## PA2543 Translocation and assembly module subunit TamA, Pseudomonas aeruginosa

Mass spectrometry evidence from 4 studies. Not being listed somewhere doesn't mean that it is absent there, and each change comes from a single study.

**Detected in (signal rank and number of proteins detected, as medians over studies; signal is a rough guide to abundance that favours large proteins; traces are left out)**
- cultured cells; rank 1600 of 3100 (2 studies, 400 to 2700)
- cultured cells (Pseudomonas aeruginosa with Pseudomonas phage WCHPA-P1); rank 2000 of 3400 (1 study)

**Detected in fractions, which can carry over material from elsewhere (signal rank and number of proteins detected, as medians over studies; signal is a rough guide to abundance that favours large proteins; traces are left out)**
- cultured cells, membranes; rank 98 of 430 (1 study)